# xcpY Type II secretion system protein L in Pseudomonas aeruginosa

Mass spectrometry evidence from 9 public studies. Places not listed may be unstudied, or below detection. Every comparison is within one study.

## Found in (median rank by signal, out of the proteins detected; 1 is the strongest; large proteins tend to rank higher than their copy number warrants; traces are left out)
  cultured cells: rank 1700 of 3500 (8 studies, middle half 1500 to 2000)
  cultured cells (Pseudomonas aeruginosa with Pseudomonas phage WCHPA-P1): rank 2000 of 3400 (1 study)
  cultured cells (Pseudomonas aeruginosa with Pseudomonas phage phiKZ): rank 2300 of 3300 (1 study)

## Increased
  Pseudomonas aeruginosa clinical isolate LESB58 grown in cation-adjusted Mueller-Hinton broth; carbenicillin (4 h) vs untreated 4 h control: 2.9× (n=4)

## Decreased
  Pseudomonas aeruginosa cultured in LB medium to early stationary phase; oxaborole-resistant mutant 10 vs wild type: 1.6× (n=4)
  Pseudomonas aeruginosa PAO1 cells; 10 µM D3 vs DMSO: 1.5× (n=4)